**A0A287KC03 (Uncharacterized protein), Hordeum vulgare**

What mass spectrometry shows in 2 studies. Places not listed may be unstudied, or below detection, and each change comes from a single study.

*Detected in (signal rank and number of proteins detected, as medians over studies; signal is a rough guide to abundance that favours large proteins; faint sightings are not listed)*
- root  no. 79 of 1900 (1 study)
- shoot  no. 130 of 1800 (1 study)

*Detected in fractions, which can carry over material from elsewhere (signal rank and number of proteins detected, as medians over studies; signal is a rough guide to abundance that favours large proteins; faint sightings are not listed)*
- root tip, chromosomes  no. 560 of 3400 (1 study)
- root tip, chromosome-depleted fraction  no. 710 of 4200 (1 study)